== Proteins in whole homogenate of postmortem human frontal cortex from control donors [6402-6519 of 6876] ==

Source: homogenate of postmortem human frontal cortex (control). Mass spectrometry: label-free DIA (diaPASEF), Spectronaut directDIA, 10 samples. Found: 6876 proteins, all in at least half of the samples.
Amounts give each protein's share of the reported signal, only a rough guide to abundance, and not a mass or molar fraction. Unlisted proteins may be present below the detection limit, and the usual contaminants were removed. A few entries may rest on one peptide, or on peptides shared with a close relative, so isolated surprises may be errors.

{"Gene name": "DAGLA", "Protein name": "Diacylglycerol lipase-alpha", "Share (ppm)": 2.5, "Seen in": "5/10"}
{"Gene name": "FUNDC1", "Protein name": "FUN14 domain-containing protein 1", "Share (ppm)": 2.5, "Seen in": "5/10"}
{"Gene name": "TPGS2", "Protein name": "Tubulin polyglutamylase complex subunit 2", "Share (ppm)": 2.5, "Seen in": "9/10"}
{"Gene name": "DDX47", "Protein name": "Probable ATP-dependent RNA helicase DDX47", "Share (ppm)": 2.5, "Seen in": "9/10"}
{"Gene name": "ASDURF", "Protein name": "ASNSD1 upstream open reading frame protein", "Share (ppm)": 2.5, "Seen in": "9/10"}
{"Gene name": "SUGP1", "Protein name": "SURP and G-patch domain-containing protein 1", "Share (ppm)": 2.5, "Seen in": "9/10"}
{"Gene name": "GARNL3", "Protein name": "GTPase-activating Rap/Ran-GAP domain-like protein 3", "Share (ppm)": 2.5, "Seen in": "8/10"}
{"Gene name": "IFT81", "Protein name": "Intraflagellar transport protein 81 homolog", "Share (ppm)": 2.4, "Seen in": "9/10"}
{"Gene name": "PJA2", "Protein name": "E3 ubiquitin-protein ligase Praja-2", "Share (ppm)": 2.4, "Seen in": "10/10"}
{"Gene name": "POLRMT", "Protein name": "DNA-directed RNA polymerase, mitochondrial", "Share (ppm)": 2.4, "Seen in": "6/10"}
{"Gene name": "FGFR2", "Protein name": "Fibroblast growth factor receptor 2", "Share (ppm)": 2.4, "Seen in": "6/10"}
{"Gene name": "GRK3", "Protein name": "G protein-coupled receptor kinase 3", "Share (ppm)": 2.4, "Seen in": "9/10"}
{"Gene name": "TBCCD1", "Protein name": "TBCC domain-containing protein 1", "Share (ppm)": 2.4, "Seen in": "5/10"}
{"Gene name": "CFAP410", "Protein name": "Cilia- and flagella-associated protein 410", "Share (ppm)": 2.4, "Seen in": "8/10"}
{"Gene name": "H1-1", "Protein name": "Histone H1.1", "Share (ppm)": 2.4, "Seen in": "8/10"}
{"Gene name": "CLIP4", "Protein name": "CAP-Gly domain-containing linker protein 4", "Share (ppm)": 2.4, "Seen in": "6/10"}
{"Gene name": "TEX264", "Protein name": "Testis-expressed protein 264", "Share (ppm)": 2.4, "Seen in": "6/10"}
{"Gene name": "SLC35F1", "Protein name": "Solute carrier family 35 member F1", "Share (ppm)": 2.4, "Seen in": "8/10"}
{"Gene name": "RNF213", "Protein name": "E3 ubiquitin-protein ligase RNF213", "Share (ppm)": 2.4, "Seen in": "7/10"}
{"Gene name": "KCTD7", "Protein name": "BTB/POZ domain-containing protein KCTD7", "Share (ppm)": 2.4, "Seen in": "7/10"}
{"Gene name": "DCTPP1", "Protein name": "dCTP pyrophosphatase 1", "Share (ppm)": 2.4, "Seen in": "5/10"}
{"Gene name": "HMOX1", "Protein name": "Heme oxygenase 1", "Share (ppm)": 2.4, "Seen in": "5/10"}
{"Gene name": "PNCK", "Protein name": "Calcium/calmodulin-dependent protein kinase type 1B", "Share (ppm)": 2.4, "Seen in": "6/10"}
{"Gene name": "RNF31", "Protein name": "E3 ubiquitin-protein ligase RNF31", "Share (ppm)": 2.4, "Seen in": "6/10"}
{"Gene name": "PREX2", "Protein name": "Phosphatidylinositol 3,4,5-trisphosphate-dependent Rac exchanger 2 protein", "Share (ppm)": 2.4, "Seen in": "8/10"}
{"Gene name": "TRMU", "Protein name": "Mitochondrial tRNA-specific 2-thiouridylase 1", "Share (ppm)": 2.4, "Seen in": "6/10"}
{"Gene name": "RHOT2", "Protein name": "Mitochondrial Rho GTPase 2", "Share (ppm)": 2.4, "Seen in": "8/10"}
{"Gene name": "HOOK1", "Protein name": "Protein Hook homolog 1", "Share (ppm)": 2.4, "Seen in": "8/10"}
{"Gene name": "GPALPP1", "Protein name": "GPALPP motifs-containing protein 1", "Share (ppm)": 2.4, "Seen in": "8/10"}
{"Gene name": "MAGED1", "Protein name": "Melanoma-associated antigen D1", "Share (ppm)": 2.4, "Seen in": "8/10"}
{"Gene name": "SNIP1", "Protein name": "Smad nuclear-interacting protein 1", "Share (ppm)": 2.4, "Seen in": "7/10"}
{"Gene name": "PRPF39", "Protein name": "Pre-mRNA-processing factor 39", "Share (ppm)": 2.4, "Seen in": "7/10"}
{"Gene name": "ANO6", "Protein name": "Anoctamin-6", "Share (ppm)": 2.4, "Seen in": "9/10"}
{"Gene name": "SEMA6D", "Protein name": "Semaphorin-6D", "Share (ppm)": 2.4, "Seen in": "9/10"}
{"Gene name": "TRIP6", "Protein name": "Thyroid receptor-interacting protein 6", "Share (ppm)": 2.4, "Seen in": "8/10"}
{"Gene name": "SCAF8", "Protein name": "SR-related and CTD-associated factor 8", "Share (ppm)": 2.4, "Seen in": "7/10"}
{"Gene name": "PRAG1", "Protein name": "Inactive tyrosine-protein kinase PRAG1", "Share (ppm)": 2.4, "Seen in": "6/10"}
{"Gene name": "STT3B", "Protein name": "Dolichyl-diphosphooligosaccharide--protein glycosyltransferase subunit STT3B", "Share (ppm)": 2.4, "Seen in": "5/10"}
{"Gene name": "RASSF2", "Protein name": "Ras association domain-containing protein 2", "Share (ppm)": 2.3, "Seen in": "7/10"}
{"Gene name": "SERPINB7", "Protein name": "Serpin B7", "Share (ppm)": 2.3, "Seen in": "5/10"}
{"Gene name": "TMEM63C", "Protein name": "Osmosensitive cation channel TMEM63C", "Share (ppm)": 2.3, "Seen in": "5/10"}
{"Gene name": "METTL3", "Protein name": "N(6)-adenosine-methyltransferase catalytic subunit METTL3", "Share (ppm)": 2.3, "Seen in": "8/10"}
{"Gene name": "STRN4", "Protein name": "Striatin-4", "Share (ppm)": 2.3, "Seen in": "8/10"}
{"Gene name": "TXNL4B", "Protein name": "Thioredoxin-like protein 4B", "Share (ppm)": 2.3, "Seen in": "6/10"}
{"Gene name": "FMN1", "Protein name": "Formin-1", "Share (ppm)": 2.3, "Seen in": "5/10"}
{"Gene name": "SASH3", "Protein name": "SAM and SH3 domain-containing protein 3", "Share (ppm)": 2.3, "Seen in": "5/10"}
{"Gene name": "ARIH2", "Protein name": "E3 ubiquitin-protein ligase ARIH2", "Share (ppm)": 2.3, "Seen in": "7/10"}
{"Gene name": "NASP", "Protein name": "Nuclear autoantigenic sperm protein", "Share (ppm)": 2.3, "Seen in": "6/10"}
{"Gene name": "SMG5", "Protein name": "Nonsense-mediated mRNA decay factor SMG5", "Share (ppm)": 2.3, "Seen in": "8/10"}
{"Gene name": "RNF2", "Protein name": "E3 ubiquitin-protein ligase RING2", "Share (ppm)": 2.3, "Seen in": "6/10"}
{"Gene name": "MEGF9", "Protein name": "Multiple epidermal growth factor-like domains protein 9", "Share (ppm)": 2.3, "Seen in": "6/10"}
{"Gene name": "MATK", "Protein name": "Megakaryocyte-associated tyrosine-protein kinase", "Share (ppm)": 2.3, "Seen in": "6/10"}
{"Gene name": "OGFOD2", "Protein name": "2-oxoglutarate and iron-dependent oxygenase domain-containing protein 2", "Share (ppm)": 2.3, "Seen in": "7/10"}
{"Gene name": "CDS1", "Protein name": "Phosphatidate cytidylyltransferase 1", "Share (ppm)": 2.3, "Seen in": "7/10"}
{"Gene name": "KCNT1", "Protein name": "Potassium channel subfamily T member 1", "Share (ppm)": 2.3, "Seen in": "6/10"}
{"Gene name": "SNRK", "Protein name": "SNF-related serine/threonine-protein kinase", "Share (ppm)": 2.3, "Seen in": "5/10"}
{"Gene name": "ATRX", "Protein name": "Transcriptional regulator ATRX", "Share (ppm)": 2.3, "Seen in": "9/10"}
{"Gene name": "FOXK2", "Protein name": "Forkhead box protein K2", "Share (ppm)": 2.3, "Seen in": "8/10"}
{"Gene name": "TBXAS1", "Protein name": "Thromboxane-A synthase", "Share (ppm)": 2.3, "Seen in": "7/10"}
{"Gene name": "IGSF9B", "Protein name": "Protein turtle homolog B", "Share (ppm)": 2.3, "Seen in": "7/10"}
{"Gene name": "ELFN2", "Protein name": "Protein phosphatase 1 regulatory subunit 29", "Share (ppm)": 2.3, "Seen in": "9/10"}
{"Gene name": "PPL", "Protein name": "Periplakin", "Share (ppm)": 2.3, "Seen in": "6/10"}
{"Gene name": "MAGED4", "Protein name": "Melanoma-associated antigen D4", "Share (ppm)": 2.3, "Seen in": "6/10"}
{"Gene name": "IKBKG", "Protein name": "NF-kappa-B essential modulator", "Share (ppm)": 2.3, "Seen in": "5/10"}
{"Gene name": "DHX38", "Protein name": "Pre-mRNA-splicing factor ATP-dependent RNA helicase PRP16", "Share (ppm)": 2.3, "Seen in": "10/10"}
{"Gene name": "YTHDC2", "Protein name": "3'-5' RNA helicase YTHDC2", "Share (ppm)": 2.3, "Seen in": "6/10"}
{"Gene name": "NELFE", "Protein name": "Negative elongation factor E", "Share (ppm)": 2.2, "Seen in": "10/10"}
{"Gene name": "CFDP1", "Protein name": "Craniofacial development protein 1", "Share (ppm)": 2.2, "Seen in": "5/10"}
{"Gene name": "TREX1", "Protein name": "Three-prime repair exonuclease 1", "Share (ppm)": 2.2, "Seen in": "6/10"}
{"Gene name": "HMCES", "Protein name": "Abasic site processing protein HMCES", "Share (ppm)": 2.2, "Seen in": "8/10"}
{"Gene name": "PF4", "Protein name": "Platelet factor 4", "Share (ppm)": 2.2, "Seen in": "6/10"}
{"Gene name": "PSRC1", "Protein name": "Proline/serine-rich coiled-coil protein 1", "Share (ppm)": 2.2, "Seen in": "7/10"}
{"Gene name": "AFG1L", "Protein name": "AFG1-like ATPase", "Share (ppm)": 2.2, "Seen in": "6/10"}
{"Gene name": "RPS6KA1", "Protein name": "Ribosomal protein S6 kinase alpha-1", "Share (ppm)": 2.2, "Seen in": "7/10"}
{"Gene name": "SECISBP2L", "Protein name": "Selenocysteine insertion sequence-binding protein 2-like", "Share (ppm)": 2.2, "Seen in": "9/10"}
{"Gene name": "SPRY2", "Protein name": "Protein sprouty homolog 2", "Share (ppm)": 2.2, "Seen in": "9/10"}
{"Gene name": "ADCY8", "Protein name": "Adenylate cyclase type 8", "Share (ppm)": 2.2, "Seen in": "5/10"}
{"Gene name": "ZC3H12B", "Protein name": "Probable ribonuclease ZC3H12B", "Share (ppm)": 2.2, "Seen in": "7/10"}
{"Gene name": "MEGF10", "Protein name": "Multiple epidermal growth factor-like domains protein 10", "Share (ppm)": 2.2, "Seen in": "9/10"}
{"Gene name": "KBTBD2", "Protein name": "Kelch repeat and BTB domain-containing protein 2", "Share (ppm)": 2.2, "Seen in": "9/10"}
{"Gene name": "CAND2", "Protein name": "Cullin-associated NEDD8-dissociated protein 2", "Share (ppm)": 2.2, "Seen in": "6/10"}
{"Gene name": "CIC", "Protein name": "Protein capicua homolog", "Share (ppm)": 2.2, "Seen in": "10/10"}
{"Gene name": "NALCN", "Protein name": "Sodium leak channel NALCN", "Share (ppm)": 2.2, "Seen in": "5/10"}
{"Gene name": "EP400", "Protein name": "E1A-binding protein p400", "Share (ppm)": 2.2, "Seen in": "7/10"}
{"Gene name": "CTU1", "Protein name": "Cytoplasmic tRNA 2-thiolation protein 1", "Share (ppm)": 2.2, "Seen in": "6/10"}
{"Gene name": "SYT10", "Protein name": "Synaptotagmin-10", "Share (ppm)": 2.2, "Seen in": "5/10"}
{"Gene name": "KCTD13", "Protein name": "BTB/POZ domain-containing adapter for CUL3-mediated RhoA degradation protein 1", "Share (ppm)": 2.2, "Seen in": "8/10"}
{"Gene name": "ZHX3", "Protein name": "Zinc fingers and homeoboxes protein 3", "Share (ppm)": 2.2, "Seen in": "7/10"}
{"Gene name": "JMJD7", "Protein name": "Bifunctional peptidase and (3S)-lysyl hydroxylase JMJD7", "Share (ppm)": 2.2, "Seen in": "6/10"}
{"Gene name": "BRD2", "Protein name": "Bromodomain-containing protein 2", "Share (ppm)": 2.1, "Seen in": "8/10"}
{"Gene name": "SMC2", "Protein name": "Structural maintenance of chromosomes protein 2", "Share (ppm)": 2.1, "Seen in": "9/10"}
{"Gene name": "MEF2D", "Protein name": "Myocyte-specific enhancer factor 2D", "Share (ppm)": 2.1, "Seen in": "6/10"}
{"Gene name": "PRORP", "Protein name": "Mitochondrial ribonuclease P catalytic subunit", "Share (ppm)": 2.1, "Seen in": "6/10"}
{"Gene name": "VEZF1", "Protein name": "Vascular endothelial zinc finger 1", "Share (ppm)": 2.1, "Seen in": "6/10"}
{"Gene name": "SEMA4G", "Protein name": "Semaphorin-4G", "Share (ppm)": 2.1, "Seen in": "8/10"}
{"Gene name": "CDC26", "Protein name": "Anaphase-promoting complex subunit CDC26", "Share (ppm)": 2.1, "Seen in": "5/10"}
{"Gene name": "HDAC9", "Protein name": "Histone deacetylase 9", "Share (ppm)": 2.1, "Seen in": "5/10"}
{"Gene name": "CEP97", "Protein name": "Centrosomal protein of 97 kDa", "Share (ppm)": 2.1, "Seen in": "6/10"}
{"Gene name": "PCID2", "Protein name": "PCI domain-containing protein 2", "Share (ppm)": 2.1, "Seen in": "8/10"}
{"Gene name": "PJA1", "Protein name": "E3 ubiquitin-protein ligase Praja-1", "Share (ppm)": 2.1, "Seen in": "8/10"}
{"Gene name": "MT1E", "Protein name": "Metallothionein-1E", "Share (ppm)": 2.1, "Seen in": "8/10"}
{"Gene name": "SLC2A5", "Protein name": "Solute carrier family 2, facilitated glucose transporter member 5", "Share (ppm)": 2.1, "Seen in": "7/10"}
{"Gene name": "NOS3", "Protein name": "Nitric oxide synthase 3", "Share (ppm)": 2.1, "Seen in": "8/10"}
{"Gene name": "RGL2", "Protein name": "Ral guanine nucleotide dissociation stimulator-like 2", "Share (ppm)": 2.1, "Seen in": "9/10"}
{"Gene name": "EFNA5", "Protein name": "Ephrin-A5", "Share (ppm)": 2.1, "Seen in": "6/10"}
{"Gene name": "ACP6", "Protein name": "Lysophosphatidic acid phosphatase type 6", "Share (ppm)": 2.1, "Seen in": "8/10"}
{"Gene name": "MFSD10", "Protein name": "Major facilitator superfamily domain-containing protein 10", "Share (ppm)": 2.1, "Seen in": "5/10"}
{"Gene name": "CDH6", "Protein name": "Cadherin-6", "Share (ppm)": 2.1, "Seen in": "6/10"}
{"Gene name": "SYAP1", "Protein name": "Synapse-associated protein 1", "Share (ppm)": 2.1, "Seen in": "10/10"}
{"Gene name": "MICOS10", "Protein name": "MICOS complex subunit MIC10", "Share (ppm)": 2.1, "Seen in": "5/10"}
{"Gene name": "ADAM9", "Protein name": "Disintegrin and metalloproteinase domain-containing protein 9", "Share (ppm)": 2.1, "Seen in": "10/10"}
{"Gene name": "NUP42", "Protein name": "Nucleoporin NUP42", "Share (ppm)": 2.1, "Seen in": "7/10"}
{"Gene name": "CEP250", "Protein name": "Centrosome-associated protein CEP250", "Share (ppm)": 2.1, "Seen in": "7/10"}
{"Gene name": "LYST", "Protein name": "Lysosomal-trafficking regulator", "Share (ppm)": 2.1, "Seen in": "6/10"}
{"Gene name": "CACNG3", "Protein name": "Voltage-dependent calcium channel gamma-3 subunit", "Share (ppm)": 2.1, "Seen in": "5/10"}
{"Gene name": "FAM110B", "Protein name": "Protein FAM110B", "Share (ppm)": 2, "Seen in": "9/10"}
{"Gene name": "TSPAN18", "Protein name": "Tetraspanin-18", "Share (ppm)": 2, "Seen in": "5/10"}
{"Gene name": "MID1", "Protein name": "E3 ubiquitin-protein ligase Midline-1", "Share (ppm)": 2, "Seen in": "7/10"}